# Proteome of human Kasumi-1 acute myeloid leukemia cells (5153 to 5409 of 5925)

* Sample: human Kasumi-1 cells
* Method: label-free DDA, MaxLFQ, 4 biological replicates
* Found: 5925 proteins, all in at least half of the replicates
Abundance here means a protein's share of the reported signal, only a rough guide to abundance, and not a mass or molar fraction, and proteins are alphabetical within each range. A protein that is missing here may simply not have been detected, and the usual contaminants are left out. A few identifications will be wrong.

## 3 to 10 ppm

| symbol | name |
| --- | --- |
| AACS | Acetoacetyl-CoA synthetase |
| ABCB1 | ATP-dependent translocase ABCB1 |
| ABRAXAS1 | BRCA1-A complex subunit Abraxas 1 |
| ACP6 | Lysophosphatidic acid phosphatase type 6 |
| AGPAT1 | 1-acyl-sn-glycerol-3-phosphate acyltransferase alpha |
| AHCYL2 | Adenosylhomocysteinase 3 |
| AHDC1 | Transcription factor Gibbin |
| AHR | Aryl hydrocarbon receptor |
| AIF1 | Allograft inflammatory factor 1 |
| AKAP13 | A-kinase anchor protein 13 |
| ALAS1 | 5-aminolevulinate synthase, non-specific, mitochondrial |
| ALG13 | UDP-N-acetylglucosamine transferase subunit ALG13 |
| ANKRD52 | Serine/threonine-protein phosphatase 6 regulatory ankyrin repeat subunit C |
| AP5Z1 | AP-5 complex subunit zeta-1 |
| ARHGAP27 | Rho GTPase-activating protein 27 |
| ARID3B | AT-rich interactive domain-containing protein 3B |
| ATG2A | Autophagy-related protein 2 homolog A |
| ATP13A3 | Polyamine-transporting ATPase 13A3 |
| BEND3 | BEN domain-containing protein 3 |
| BET1L | BET1-like protein |
| BIRC5 | Baculoviral IAP repeat-containing protein 5 |
| BLOC1S4 | Biogenesis of lysosome-related organelles complex 1 subunit 4 |
| BLTP3B | Bridge-like lipid transfer protein family member 3B |
| BOLA1 | BolA-like protein 1 |
| BRD9 | Bromodomain-containing protein 9 |
| BRIP1 | Fanconi anemia group J protein |
| BSDC1 | BSD domain-containing protein 1 |
| C15orf40 | UPF0235 protein C15orf40 |
| C17orf75 | Protein Njmu-R1 |
| C3orf38 | Uncharacterized protein C3orf38 |
| C5orf22 | UPF0489 protein C5orf22 |
| CARD9 | Caspase recruitment domain-containing protein 9 |
| CASK | Peripheral plasma membrane protein CASK |
| CASP1 | Caspase-1 |
| CCDC85C | Coiled-coil domain-containing protein 85C |
| CCNDBP1 | Cyclin-D1-binding protein 1 |
| CD93 | Complement component C1q receptor |
| CDC37L1 | Hsp90 co-chaperone Cdc37-like 1 |
| CDC7 | Cell division cycle 7-related protein kinase |
| CDK5RAP1 | Mitochondrial tRNA methylthiotransferase CDK5RAP1 |
| CDK8 | Cyclin-dependent kinase 8 |
| CENPS | Centromere protein S |
| CERS1 | Ceramide synthase 1 |
| CHCHD1 | Small ribosomal subunit protein mS37 |
| CHPF2 | Chondroitin sulfate glucuronyltransferase |
| CLN3 | Battenin |
| CNOT8 | CCR4-NOT transcription complex subunit 8 |
| CNST | Consortin |
| COG8 | Conserved oligomeric Golgi complex subunit 8 |
| COMMD6 | COMM domain-containing protein 6 |
| COMMD7 | COMM domain-containing protein 7 |
| COQ8B | Atypical kinase COQ8B, mitochondrial |
| COX19 | Cytochrome c oxidase assembly protein COX19 |
| CTH | Cystathionine gamma-lyase |
| CWF19L2 | CWF19-like protein 2 |
| CYRIA | CYFIP-related Rac1 interactor A |
| DAB2 | Disabled homolog 2 |
| DFFB | DNA fragmentation factor subunit beta |
| DPH2 | 2-(3-amino-3-carboxypropyl)histidine synthase subunit 2 |
| ELF2 | ETS-related transcription factor Elf-2 |
| EMC4 | ER membrane protein complex subunit 4 |
| ENOSF1 | Mitochondrial enolase superfamily member 1 |
| ENPP4 | Bis(5'-adenosyl)-triphosphatase ENPP4 |
| EPCAM | Epithelial cell adhesion molecule |
| ERCC4 | DNA repair endonuclease XPF |
| ERF | ETS domain-containing transcription factor ERF |
| EVL | Ena/VASP-like protein |
| FBXL18 | F-box/LRR-repeat protein 18 |
| FBXO3 | F-box only protein 3 |
| FBXO4 | F-box only protein 4 |
| FCHO1 | F-BAR domain only protein 1 |
| FKBPL | FK506-binding protein-like |
| FYTTD1 | UAP56-interacting factor |
| GAN | Gigaxonin |
| GEMIN7 | Gem-associated protein 7 |
| GHDC | GH3 domain-containing protein |
| GLT8D1 | Glycosyltransferase 8 domain-containing protein 1 |
| GLTP | Glycolipid transfer protein |
| GNPDA2 | Glucosamine-6-phosphate deaminase 2 |
| GPCPD1 | Glycerophosphocholine phosphodiesterase GPCPD1 |
| GPR107 | Protein GPR107 |
| GSTZ1 | Maleylacetoacetate isomerase |
| GTF3A | Transcription factor IIIA |
| GTF3C6 | General transcription factor 3C polypeptide 6 |
| GTPBP3 | 5-taurinomethyluridine-[tRNA] synthase subunit GTPB3, mitochondrial |
| GTPBP6 | Putative GTP-binding protein 6 |
| GXYLT1 | Glucoside xylosyltransferase 1 |
| HDAC4 | Histone deacetylase 4 |
| HGSNAT | Heparan-alpha-glucosaminide N-acetyltransferase |
| HLCS | Biotin--protein ligase |
| HSCB | Iron-sulfur cluster co-chaperone protein HscB |
| HSD17B7 | 3-keto-steroid reductase/17-beta-hydroxysteroid dehydrogenase 7 |
| HUS1 | Checkpoint protein HUS1 |
| IFT122 | Intraflagellar transport protein 122 homolog |
| IGSF8 | Immunoglobulin superfamily member 8 |
| ING4 | Inhibitor of growth protein 4 |
| IRF2 | Interferon regulatory factor 2 |
| JUNB | Transcription factor JunB |
| JUP | Junction plakoglobin |
| KANSL3 | KAT8 regulatory NSL complex subunit 3 |
| KAT5 | Histone acetyltransferase KAT5 |
| KAT6A | Histone acetyltransferase KAT6A |
| KCTD15 | BTB/POZ domain-containing protein KCTD15 |
| L3HYPDH | Trans-3-hydroxy-L-proline dehydratase |
| LAGE3 | EKC/KEOPS complex subunit LAGE3 |
| LGALS12 | Galectin-12 |
| LIMA1 | LIM domain and actin-binding protein 1 |
| LLGL1 | Lethal(2) giant larvae protein homolog 1 |
| MALSU1 | Mitochondrial assembly of ribosomal large subunit protein 1 |
| MAP1LC3B/MAP1LC3B2 | Microtubule-associated protein 1 light chain 3 beta |
| MAP3K4 | Mitogen-activated protein kinase kinase kinase 4 |
| MCEMP1 | Mast cell-expressed membrane protein 1 |
| MCUB | Calcium uniporter regulatory subunit MCUb, mitochondrial |
| MED10 | Mediator of RNA polymerase II transcription subunit 10 |
| MED19 | Mediator of RNA polymerase II transcription subunit 19 |
| MED30 | Mediator of RNA polymerase II transcription subunit 30 |
| MEST | Mesoderm-specific transcript homolog protein |
| METTL15 | 12S rRNA N(4)-cytidine methyltransferase METTL15 |
| MFN1 | Mitofusin-1 |
| MIEF1 | Mitochondrial dynamics protein MIEF1 |
| MLLT11 | Protein AF1q |
| MND1 | Meiotic nuclear division protein 1 homolog |
| MON1B | Vacuolar fusion protein MON1 homolog B |
| MRPL21 | Large ribosomal subunit protein bL21m |
| MRPL51 | Large ribosomal subunit protein mL51 |
| MRTFA | Myocardin-related transcription factor A |
| MSL1 | Male-specific lethal 1 homolog |
| MTHFS | 5-formyltetrahydrofolate cyclo-ligase |
| MVB12A | Multivesicular body subunit 12A |
| N4BP1 | NEDD4-binding protein 1 |
| NAB2 | NGFI-A-binding protein 2 |
| NAGLU | Alpha-N-acetylglucosaminidase |
| NCAM1 | Neural cell adhesion molecule 1 |
| NCKAP1 | Nck-associated protein 1 |
| NCOA4 | Nuclear receptor coactivator 4 |
| NECAP1 | Adaptin ear-binding coat-associated protein 1 |
| NEU3 | Sialidase-3 |
| NF2 | Merlin |
| NFATC2 | Nuclear factor of activated T-cells, cytoplasmic 2 |
| NFYA | Nuclear transcription factor Y subunit alpha |
| NHERF2 | Na(+)/H(+) exchange regulatory cofactor NHE-RF2 |
| NRAS | GTPase NRas |
| NSL1 | Kinetochore-associated protein NSL1 homolog |
| NT5C3B | 7-methylguanosine phosphate-specific 5'-nucleotidase |
| NUBPL | Iron-sulfur cluster transfer protein NUBPL |
| NUDT3 | Diphosphoinositol polyphosphate phosphohydrolase 1 |
| P2RX4 | P2X purinoceptor 4 |
| P3H3 | Prolyl 3-hydroxylase 3 |
| PACC1 | Proton-activated chloride channel |
| PAK4 | Serine/threonine-protein kinase PAK 4 |
| PCGF1 | Polycomb group RING finger protein 1 |
| PDE3B | cGMP-inhibited 3',5'-cyclic phosphodiesterase 3B |
| PDZD8 | PDZ domain-containing protein 8 |
| PECAM1 | Platelet endothelial cell adhesion molecule |
| PFKFB2 | 6-phosphofructo-2-kinase/fructose-2,6-bisphosphatase 2 |
| PFKFB4 | 6-phosphofructo-2-kinase/fructose-2,6-bisphosphatase 4 |
| PGS1 | CDP-diacylglycerol--glycerol-3-phosphate 3-phosphatidyltransferase, mitochondrial |
| PHF21A | PHD finger protein 21A |
| PIBF1 | Progesterone-induced-blocking factor 1 |
| PIGU | GPI-anchor transamidase component PIGU |
| PLXDC2 | Plexin domain-containing protein 2 |
| PLXND1 | Plexin-D1 |
| POLR3D | DNA-directed RNA polymerase III subunit RPC4 |
| POLR3F | DNA-directed RNA polymerase III subunit RPC6 |
| POM121C | Nuclear envelope pore membrane protein POM 121C |
| POP5 | Ribonuclease P/MRP protein subunit POP5 |
| PPFIA3 | Liprin-alpha-3 |
| PREPL | Prolyl endopeptidase-like |
| PRKCD | Protein kinase C delta type |
| PRKCQ | Protein kinase C theta type |
| PRMT6 | Protein arginine N-methyltransferase 6 |
| PRMT9 | Protein arginine N-methyltransferase 9 |
| PRR12 | Proline-rich protein 12 |
| PRUNE1 | Exopolyphosphatase PRUNE1 |
| PTPRF | Receptor-type tyrosine-protein phosphatase F |
| PUSL1 | tRNA pseudouridine synthase-like 1 |
| RAB2B | Ras-related protein Rab-2B |
| RANBP10 | Ran-binding protein 10 |
| RASA3 | Ras GTPase-activating protein 3 |
| RASSF2 | Ras association domain-containing protein 2 |
| RBL1 | Retinoblastoma-like protein 1 |
| RMDN1 | Regulator of microtubule dynamics protein 1 |
| RNASEH1 | Ribonuclease H1 |
| RNF31 | E3 ubiquitin-protein ligase RNF31 |
| RNPC3 | RNA-binding region-containing protein 3 |
| RPP21 | Ribonuclease P protein subunit p21 |
| RPP25L | Ribonuclease P protein subunit p25-like protein |
| RRN3 | RNA polymerase I-specific transcription initiation factor RRN3 |
| RSAD1 | Radical S-adenosyl methionine domain-containing protein 1, mitochondrial |
| RYBP | RING1 and YY1-binding protein |
| SCRN3 | Secernin-3 |
| SH3BP5L | SH3 domain-binding protein 5-like |
| SIRT3 | NAD-dependent protein deacetylase sirtuin-3, mitochondrial |
| SLC15A4 | Solute carrier family 15 member 4 |
| SLC17A5 | Sialin |
| SLC25A17 | Peroxisomal membrane protein PMP34 |
| SLC25A32 | Solute carrier family 25 member 32 |
| SLC25A46 | Mitochondrial outer membrane protein SLC25A46 |
| SLC30A1 | Proton-coupled zinc antiporter SLC30A1 |
| SLC30A7 | Zinc transporter 7 |
| SLC35E1 | Solute carrier family 35 member E1 |
| SLC37A4 | Glucose-6-phosphate exchanger SLC37A4 |
| SLC41A3 | Solute carrier family 41 member 3 |
| SLC43A1 | Large neutral amino acids transporter small subunit 3 |
| SMDT1 | Essential MCU regulator, mitochondrial |
| SNX8 | Sorting nexin-8 |
| SPATS2 | Spermatogenesis-associated serine-rich protein 2 |
| SPRYD7 | SPRY domain-containing protein 7 |
| ST7 | Suppressor of tumorigenicity 7 protein |
| SYTL1 | Synaptotagmin-like protein 1 |
| TADA1 | Transcriptional adapter 1 |
| TADA3 | Transcriptional adapter 3 |
| TAPT1 | Transmembrane anterior posterior transformation protein 1 homolog |
| TBC1D10C | Carabin |
| TCAF1 | TRPM8 channel-associated factor 1 |
| TCEAL4 | Transcription elongation factor A protein-like 4 |
| TDRKH | Tudor and KH domain-containing protein |
| TENT2 | Poly(A) RNA polymerase GLD2 |
| TGS1 | Trimethylguanosine synthase |
| TMEM104 | Transmembrane protein 104 |
| TMEM164 | Transmembrane protein 164 |
| TMEM259 | Membralin |
| TMEM59 | Transmembrane protein 59 |
| TP53BP2 | Apoptosis-stimulating of p53 protein 2 |
| TPBG | Trophoblast glycoprotein |
| TPK1 | Thiamine pyrophosphokinase 1 |
| TRIM14 | Tripartite motif-containing protein 14 |
| TRIM27 | Zinc finger protein RFP |
| TRMU | Mitochondrial tRNA-specific 2-thiouridylase 1 |
| TRNAU1AP | tRNA selenocysteine 1-associated protein 1 |
| TSEN15 | tRNA-splicing endonuclease subunit Sen15 |
| TSEN34 | tRNA-splicing endonuclease subunit Sen34 |
| UBE2F | NEDD8-conjugating enzyme UBE2F |
| UBIAD1 | UbiA prenyltransferase domain-containing protein 1 |
| UBL7 | Ubiquitin-like protein 7 |
| VEZT | Vezatin |
| VGLL4 | Transcription cofactor vestigial-like protein 4 |
| VHL | von Hippel-Lindau disease tumor suppressor |
| VPS50 | Syndetin |
| VRK2 | Serine/threonine-protein kinase VRK2 |
| WDR41 | WD repeat-containing protein 41 |
| WDR62 | WD repeat-containing protein 62 |
| WDR7 | WD repeat-containing protein 7 |
| YAF2 | YY1-associated factor 2 |
| YES1 | Tyrosine-protein kinase Yes |
| YIF1B | Protein YIF1B |
| YOD1 | Ubiquitin thioesterase OTU1 |
| ZBTB40 | Zinc finger and BTB domain-containing protein 40 |
| ZC4H2 | Zinc finger C4H2 domain-containing protein |
| ZCCHC9 | Zinc finger CCHC domain-containing protein 9 |
| ZDHHC3 | Palmitoyltransferase ZDHHC3 |
| ZDHHC5 | Palmitoyltransferase ZDHHC5 |
| ZFYVE19 | Abscission/NoCut checkpoint regulator |
| ZNF131 | Zinc finger protein 131 |
| ZNF195 | Zinc finger protein 195 |
| ZNF292 | Zinc finger protein 292 |
| ZNF8 | Zinc finger protein 8 |